Escherichia coli tRNA-modifying protein YgfZ (ygfZ)

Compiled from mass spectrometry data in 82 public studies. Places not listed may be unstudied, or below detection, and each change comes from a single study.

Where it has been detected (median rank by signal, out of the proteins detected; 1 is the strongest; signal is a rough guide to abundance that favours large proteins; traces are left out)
• cultured cells (Escherichia coli with Escherichia phage hildybeyeler)  no. 310 of 2400 (1 study)
• cultured cells (Escherichia coli with Piromyces finnis)  no. 270 of 1600 (1 study)
• cultured cells (Escherichia coli with Escherichia virus T7)  no. 370 of 2700 (1 study)
• cultured cells  no. 320 of 1600 (71 studies, middle half 250 to 400)
• cultured cells (Escherichia coli with Eggerthella lenta)  no. 350 of 1300 (1 study)
• adhered cells  no. 330 of 1000 (1 study)
• biofilm (Proteus mirabilis with Escherichia coli)  no. 750 of 5300 (1 study)
• biofilm (Proteus mirabilis with Escherichia coli with Enterococcus faecalis)  no. 800 of 5700 (1 study)
• biofilm  no. 480 of 2100 (2 studies, 380 to 590)

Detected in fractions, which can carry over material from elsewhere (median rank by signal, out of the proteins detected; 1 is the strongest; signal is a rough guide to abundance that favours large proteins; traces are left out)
• cultured cells, Tris-soluble fraction  no. 220 of 830 (1 study)
• cultured cells, insoluble fraction  no. 320 of 1300 (2 studies, 130 to 510)
• culture medium (Escherichia phage lambda with Escherichia coli)  no. 370 of 1500 (1 study)
• cultured cells, soluble fraction  no. 480 of 2100 (1 study)

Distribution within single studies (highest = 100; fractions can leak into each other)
• fractions of cultured cells: Tris-soluble fraction 100

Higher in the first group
• early stationary phase vs exponential phase [OOPS interphase (protein-RNA adducts) from UV-cross-linked Escherichia coli K-12 DH5α cells grown in M9LB medium]: 1.3x (n=3)
• nitroxoline-resistant mutant M1 vs wild type [Escherichia coli ATCC 25922 grown to early stationary phase in Mueller-Hinton broth]: 1.7x (n=4)
• nitroxoline-resistant mutant M10 vs wild type [Escherichia coli ATCC 25922 grown to early stationary phase in Mueller-Hinton broth]: 2.6x (n=4)

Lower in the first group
• periplasmic hGH production (DsbA signal peptide) vs empty vector [Escherichia coli W3110 Δrha cells carrying a rhamnose-inducible expression vector, grown in LB]: 2.6x (n=3)
• 90 min outgrowth vs stationary phase (0 min) [Escherichia coli K-12 cells growing in LB]: 3.3x (n=2)
• hfq deletion vs wild type [Escherichia coli K-12 MG1655 cells grown in Gutnick minimal medium and nitrogen-starved for 24 h]: 1.4x (n=3)
• corramycin (0.125x MIC) vs DMSO [Escherichia coli ATCC 25922 cells grown in LB to early stationary phase]: 1.6x (n=4)
• evolved K4Me2 vs K4e parental strain [engineered formatotrophic Escherichia coli K4 strains]: 1.7x (n=3)

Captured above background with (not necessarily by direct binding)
• probe A-PM-P2 50 µM vs DMSO [probe-labelled Escherichia coli K-12 cells, avidin pull-down]: 2.7x (n=4)